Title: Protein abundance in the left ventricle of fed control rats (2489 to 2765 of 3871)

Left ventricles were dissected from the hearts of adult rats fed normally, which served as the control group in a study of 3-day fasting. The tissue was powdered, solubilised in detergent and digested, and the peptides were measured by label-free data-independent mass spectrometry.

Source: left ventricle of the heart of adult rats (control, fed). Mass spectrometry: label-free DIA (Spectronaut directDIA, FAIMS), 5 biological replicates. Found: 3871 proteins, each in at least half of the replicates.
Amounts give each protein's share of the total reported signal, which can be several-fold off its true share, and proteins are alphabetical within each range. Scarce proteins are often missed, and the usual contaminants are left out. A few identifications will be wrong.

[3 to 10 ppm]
  A0A0G2JW03
  A0A0G2K0H6
  A0A0G2K1N9
  A0A0G2K5Q8
  A0A0G2K5T9
  Aars2, Alanine--tRNA ligase, mitochondrial
  Abcc1, Multidrug resistance-associated protein 1
  Abcc9, ATP-binding cassette sub-family C member 9
  Abcd3, ATP-binding cassette sub-family D member 3
  Abi1, Abl interactor 1
  Abraxas2, Abraxas 2, BRISC complex subunit
  Adcy5, Adenylate cyclase type 5
  Adprh, ADP-ribosylhydrolase ARH1
  Afdn, Afadin
  Ahcyl1, S-adenosylhomocysteine hydrolase-like protein 1
  Akt1s1, AKT1 substrate 1
  Alpk3, Alpha-protein kinase 3
  Ankfy1, Rabankyrin-5
  Anpep, Aminopeptidase N
  Apip, Methylthioribulose-1-phosphate dehydratase
  Apmap, Adipocyte plasma membrane-associated protein
  Arf6, ADP-ribosylation factor 6
  Arhgap17, Rho GTPase-activating protein 17
  Arih1, E3 ubiquitin-protein ligase ARIH1
  Atl2, Atlastin GTPase 2
  Atxn2, Ataxin 2
  B0K034
  B2GV08
  B2RYN3
  B2RYT7
  Bcap29, B-cell receptor-associated protein
  Bche, Carboxylic ester hydrolase
  Bnip3, BCL2 interacting protein 3
  C19h1orf198, Similar to human chromosome 1 open reading frame 198
  Cad, Multifunctional protein CAD
  Camk1, Calcium/calmodulin-dependent protein kinase type 1
  Cars1, Cysteine--tRNA ligase, cytoplasmic
  Cav2, Caveolin-2
  Ccar2, Cell cycle and apoptosis regulator 2
  Ccdc124, Coiled-coil domain containing 124
  Ccdc47, PAT complex subunit CCDC47
  Cd2ap, CD2-associated protein
  CEFIP, Cardiac-enriched FHL2-interacting protein
  Cfd, Complement factor D
  Chmp1a, Charged multivesicular body protein 1A
  Clasp1, CLIP-associating protein 1
  Clasp2, CLIP-associating protein 2
  Cnp, 2',3'-cyclic-nucleotide 3'-phosphodiesterase
  Col4a4, Collagen type IV alpha 4 chain
  Commd2, COMM domain containing 2
  Commd9, COMM domain containing 9
  Copg2, Coatomer subunit gamma-2
  Cox17, Cytochrome c oxidase copper chaperone
  Cox18, Cytochrome c oxidase assembly factor COX18
  Cpn1, Carboxypeptidase N catalytic chain
  Cpsf7, Cleavage and polyadenylation specificity factor subunit 7
  Crppa, D-ribitol-5-phosphate cytidylyltransferase
  Crybg3, Crystallin beta-gamma domain containing 3
  Cxadr, Coxsackievirus and adenovirus receptor homolog
  Cybc1, Cytochrome b-245 chaperone 1
  D3ZLF0
  D3ZWW5
  D4A021
  D4A533
  D4ADD8
  Dab2, Disabled homolog 2
  Dcaf8, DDB1- and CUL4-associated factor 8
  Dcakd, Dephospho-CoA kinase domain-containing protein
  Dctn4, Dynactin subunit 4
  Dhrs7b, Dehydrogenase/reductase SDR family member 7B
  Dnajc13, DnaJ heat shock protein family (Hsp40) member C13
  Dnajc7, DnaJ homolog subfamily C member 7
  Dnph1, 5-hydroxymethyl-dUMP N-hydrolase
  Drap1, Dr1-associated corepressor
  Dtd1, D-aminoacyl-tRNA deacylase
  Eif2ak2, Interferon-induced, double-stranded RNA-activated protein kinase
  Eif3l, Eukaryotic translation initiation factor 3 subunit L
  Eif4h, Eukaryotic translation initiation factor 4H
  Eif5b, Eukaryotic translation initiation factor 5B
  Elmo1, Engulfment and cell motility 1
  Eps15, Epidermal growth factor receptor pathway substrate 15
  Eps15l1, Epidermal growth factor receptor substrate 15-like 1
  Erc1, ELKS/Rab6-interacting/CAST family member 1
  Eri3, ERI1 exoribonuclease family member 3
  F1LNL2
  F1M065
  F7F469
  Faf2, FAS-associated factor 2
  Fars2, Phenylalanine--tRNA ligase, mitochondrial
  Fastkd2, FAST kinase domain-containing protein 2, mitochondrial
  Fbln1, Fibulin-1
  Filip1, Filamin-A-interacting protein 1
  Fitm1, Fat storage-inducing transmembrane protein 1
  Fnta, Protein farnesyltransferase/geranylgeranyltransferase type-1 subunit alpha
  Fsd1l, Fibronectin type III and SPRY domain containing 1-like
  G6pdx, Glucose-6-phosphate 1-dehydrogenase
  Galnt2, Polypeptide N-acetylgalactosaminyltransferase
  Gbp7, Guanylate binding protein 7
  Gfer, FAD-linked sulfhydryl oxidase ALR
  Ggct, gamma-glutamylcyclotransferase
  Gmppa, Mannose-1-phosphate guanylyltransferase regulatory subunit alpha
  Gna13, Guanine nucleotide-binding protein subunit alpha-13
  Gnai3, Guanine nucleotide-binding protein G(i) subunit alpha-3
  Gnb1, Guanine nucleotide-binding protein G(I)/G(S)/G(T) subunit beta-1
  Golga2, Golgin subfamily A member 2
  Gpam, Glycerol-3-phosphate acyltransferase 1, mitochondrial
  Gpc4, Glypican 4
  Gpcpd1, Glycerophosphocholine phosphodiesterase GPCPD1
  Gphn, Gephyrin
  Gpld1, Phosphatidylinositol-glycan-specific phospholipase D
  Hax1, HCLS1-associated protein X-1
  Hddc3, Guanosine-3',5'-bis(diphosphate) 3'-pyrophosphohydrolase MESH1
  Hdhd5, Haloacid dehalogenase like hydrolase domain containing 5
  Hsd11b1, 11-beta-hydroxysteroid dehydrogenase 1
  Hsdl1, Inactive hydroxysteroid dehydrogenase-like protein 1
  Hspbp1, Hsp70-binding protein 1
  Hycc1, Hyccin PI4KA lipid kinase complex subunit 1
  Ilf2, Interleukin enhancer-binding factor 2
  Ilvbl, 2-hydroxyacyl-CoA lyase 2
  Itgb3, Integrin beta-3
  Itsn1, Intersectin-1
  Kif2a, Kinesin-like protein KIF2A
  Klc2, Kinesin light chain
  Kpna4, Importin subunit alpha
  Kras, GTPase KRas
  Lamp1, Lysosome-associated membrane glycoprotein 1
  Lasp1, LIM and SH3 domain protein 1
  Lrp1, Prolow-density lipoprotein receptor-related protein 1
  Lrrc39, Leucine-rich repeat-containing protein 39
  Lsamp, Limbic system-associated membrane protein
  Luc7l2, RNA-binding protein Luc7-like
  Lyn, Tyrosine-protein kinase Lyn
  Lyrm1, LYR motif-containing protein 1
  Lyrm9, LYR motif-containing protein 9
  Map4k4, non-specific serine/threonine protein kinase
  Mapk9, Mitogen-activated protein kinase 9
  Marcks, Myristoylated alanine-rich C-kinase substrate
  Mcc, MCC regulator of WNT signaling pathway
  Mcrip2, MAPK regulated co-repressor interacting protein 2
  Metap2, Methionine aminopeptidase 2
  Mia3, MIA SH3 domain ER export factor 3
  Mindy1, Ubiquitin carboxyl-terminal hydrolase MINDY-1
  Mlec, Malectin
  Mob2, MOB kinase activator 2
  Mob4, MOB-like protein phocein
  Mpp7, MAGUK p55 subfamily member 7
  Mpv17, Mitochondrial inner membrane protein Mpv17
  Mrc1, Macrophage mannose receptor 1
  Mroh1, Maestro heat-like repeat family member 1
  Mrpl11, Large ribosomal subunit protein uL11m
  Mrpl54, Large ribosomal subunit protein mL54
  Mrps11, Mitochondrial ribosomal protein S11
  Mrps18a, Mitochondrial ribosomal protein S18A
  Mrps18b, Small ribosomal subunit protein mS40
  Mrps25, Small ribosomal subunit protein mS25
  Mrps30, Mitochondrial ribosomal protein S30
  Mrps35, Mitochondrial ribosomal protein S35
  Mtap, S-methyl-5'-thioadenosine phosphorylase
  Mx2, Interferon-induced GTP-binding protein Mx2
  Naa50, N-alpha-acetyltransferase 50
  Nagk, N-acetyl-D-glucosamine kinase
  Ncald, Neurocalcin-delta
  Ncam1, Neural cell adhesion molecule 1
  Nckap1, Nck-associated protein 1
  Ncstn, Nicastrin
  Nek9, non-specific serine/threonine protein kinase
  Niban1, Protein Niban 1
  Nos3, Nitric oxide synthase 3
  Nucb2, Nucleobindin-2
  Nup93, Nuclear pore complex protein Nup93
  Osbpl6, Oxysterol-binding protein
  Osgep, tRNA N6-adenosine threonylcarbamoyltransferase
  Otud4, ubiquitinyl hydrolase 1
  P20767, Ig lambda-2 chain C region
  P33monox, Putative monooxygenase p33MONOX
  Pacs1, Phosphofurin acidic cluster sorting protein 1
  Palm, Paralemmin-1
  Pals2, Protein associated with LIN7 2, MAGUK p55 family member
  Pcbd1, Pterin-4-alpha-carbinolamine dehydratase
  Pcmtd1, Protein-L-isoaspartate O-methyltransferase domain-containing protein 1
  Pcnt, Pericentrin
  Pcyox1l, Pcyox1l protein
  Pdia5, Protein disulfide-isomerase A5
  Pelo, Protein pelota homolog
  Pfdn5, Prefoldin subunit 5
  Pfkfb2, 6-phosphofructo-2-kinase/fructose-2,6-bisphosphatase 2
  Pgm2l1, Phosphoglucomutase 2-like 1
  Phka1, Phosphorylase b kinase regulatory subunit alpha, skeletal muscle isoform
  Phykpl, Agxt2l2 protein
  Pin4, Peptidyl-prolyl cis-trans isomerase
  Pip4k2c, Phosphatidylinositol 5-phosphate 4-kinase type-2 gamma
  Plscr3, Phospholipid scramblase 3
  Plxnb2, Plexin B2
  Pon2, Serum paraoxonase/arylesterase 2
  Ppp1r14b, Protein phosphatase 1 regulatory subunit 14B
  Ppp1r2, Protein phosphatase inhibitor 2
  Ppp1r3d, Protein phosphatase 1 regulatory subunit
  Ppp2r3a, Protein phosphatase 2, regulatory subunit B'', alpha
  Pptc7, Protein phosphatase
  Prpsap1, Phosphoribosyl pyrophosphate synthase-associated protein 1
  Prpsap2, Phosphoribosyl pyrophosphate synthase-associated protein 2
  Prxl2a, Peroxiredoxin-like 2A
  Pspc1, Paraspeckle component 1
  Ptcd2, Pentatricopeptide repeat-containing protein 2, mitochondrial
  Ptdss2, Phosphatidylserine synthase 2
  Ptgfrn, Prostaglandin F2 receptor negative regulator
  Ptprm, protein-tyrosine-phosphatase
  Ptrhd1, peptidyl-tRNA hydrolase
  Q5U2T9
  Qng1, Queuosine 5'-phosphate N-glycosylase/hydrolase
  Rab3gap2, Rab3 GTPase-activating protein non-catalytic subunit
  Rabif, Guanine nucleotide exchange factor MSS4
  Rap1gds1, Rap1 GTPase-GDP dissociation stimulator 1
  Raph1, Ras association (RalGDS/AF-6) and pleckstrin homology domains 1
  Rcc1, Regulator of chromosome condensation 1
  Rcc2, Protein RCC2
  Rcn2, Reticulocalbin-2
  Rcn3, Reticulocalbin-3
  Rmdn3, Regulator of microtubule dynamics protein 3
  Ro60, RNA-binding protein RO60
  Rrm2b, ribonucleoside-diphosphate reductase
  Sacs, Sacsin
  Scpep1, Retinoid-inducible serine carboxypeptidase
  Sdcbp, Syntenin-1
  Sec16a, Protein transport protein sec16
  Sec23ip, SEC23-interacting protein
  Setd3, Actin-histidine N-methyltransferase
  Sf3a1, Splicing factor 3A subunit 1
  Sf3b3, Splicing factor 3B subunit 3
  Sgpl1, Sphingosine-1-phosphate lyase 1
  Skic3, SKI3 subunit of superkiller complex
  Slc12a4, Solute carrier family 12 member 4
  Slc25a24, Mitochondrial adenyl nucleotide antiporter SLC25A24
  Slc4a3, Anion exchange protein 3
  Smim12, Small integral membrane protein 12
  Snap91, Clathrin coat assembly protein AP180
  Snrnp40, U5 small nuclear ribonucleoprotein 40 kDa protein
  Sp100, SP100 nuclear antigen
  Srp68, Signal recognition particle subunit SRP68
  Srpra, Signal recognition particle receptor subunit alpha
  Srsf5, Serine/arginine-rich splicing factor 5
  Steap4, Metalloreductase STEAP4
  Stk10, Serine/threonine-protein kinase 10
  Strn3, Striatin-3
  Stx16, Syntaxin 16
  Swap70, Switching B-cell complex subunit SWAP70
  Tars3, threonine--tRNA ligase
  Tbc1d4, TBC1 domain family member 4
  Tcea1, Transcription elongation factor A protein 1
  Tcerg1, Transcription elongation regulator 1
  Thbs1, Thrombospondin-1
  Thtpa, Thiamine-triphosphatase
  Thy1, Thy-1 membrane glycoprotein
  Timm10b, Mitochondrial import inner membrane translocase subunit Tim10 B
  Tjp2, Tight junction protein 2
  Tmed5, Transmembrane emp24 domain-containing protein 5
  Tmem167a, Protein kish
  Tmx1, Thioredoxin-related transmembrane protein 1
  Top1, DNA topoisomerase 1
  Trappc2l, Trafficking protein particle complex subunit 2-like protein
  Trappc4, Trafficking protein particle complex subunit 4
  Trip10, Cdc42-interacting protein 4
  Trmt112, Multifunctional methyltransferase subunit TRM112-like protein
  Ubap2, Ubiquitin-associated protein 2
  Ubqln2, Ubiquilin 2
  Ubxn6, UBX domain protein 6
  Ufl1, E3 UFM1-protein ligase 1
  Usp10, Ubiquitin carboxyl-terminal hydrolase 10
  Usp19, Ubiquitin carboxyl-terminal hydrolase 19
  Wdr37, WD repeat-containing protein 37
  Wipf3, WAS/WASL-interacting protein family member 3
  Wipi1, WD repeat domain phosphoinositide-interacting protein 1
  Wnk1, Serine/threonine-protein kinase WNK1
  Wnk2, non-specific serine/threonine protein kinase
  Yap1, Transcriptional coactivator YAP1
  Yif1b, Protein YIF1B
  Ykt6, Synaptobrevin homolog YKT6